# Transposon Ty2-GR1 Gag-Pol polyprotein (TY2B-GR1) in Saccharomyces cerevisiae [Q12337]

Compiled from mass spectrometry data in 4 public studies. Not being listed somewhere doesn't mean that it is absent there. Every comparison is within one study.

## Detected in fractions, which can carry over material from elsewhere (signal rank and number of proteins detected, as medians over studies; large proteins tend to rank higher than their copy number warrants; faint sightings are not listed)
- cultured cells, 24,000 g pellet  no. 840 of 3400 (1 study)

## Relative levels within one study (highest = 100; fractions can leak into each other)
- fractions of cultured cells: 24,000 g pellet 100, 12,000 g pellet 71, 1,000 g pellet 40, 3,000 g pellet 31, down to 6,000 g pellet 24

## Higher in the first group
- Hsf1 depletion with Msn2/Msn4 deletion vs wild type, at 37 °C for 60 min, in Saccharomyces cerevisiae cells: 5.1x (n=3)

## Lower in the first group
- tunicamycin (4 h) vs untreated, in rpn4 deletion cells, in wild-type Saccharomyces cerevisiae cells grown in SCD medium: 2.1x (n=4)
- tryptophan-lacking vs tryptophan-containing medium, both in hydroxyurea, in ymr1∆ inp53∆ mutant Saccharomyces cerevisiae cells: 1.6x (n=3)